rps3, Small ribosomal subunit protein uS3c, Chlamydomonas reinhardtii

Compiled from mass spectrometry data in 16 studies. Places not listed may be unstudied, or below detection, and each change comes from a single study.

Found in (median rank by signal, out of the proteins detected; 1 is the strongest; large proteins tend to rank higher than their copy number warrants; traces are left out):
- cultured cells: rank 220 of 1900 (13 studies, middle half 110 to 250)

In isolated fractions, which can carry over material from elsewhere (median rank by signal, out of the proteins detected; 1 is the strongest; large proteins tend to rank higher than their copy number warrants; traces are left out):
- cultured cells, membranes: rank 53 of 1800 (1 study)
- cultured cells, extracellular vesicles: rank 54 of 1400 (1 study)
- cultured cells, thylakoids: rank 120 of 2200 (1 study)

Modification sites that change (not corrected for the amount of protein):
- S266 phosphorylation (Q08365): Chlamydomonas reinhardtii cells grown photoautotrophically in TP medium (strains CC-124, CC-125 and CC-4375 IFT46::YFP); high light for 24 h vs normal light: 6.4-fold lower (n=12)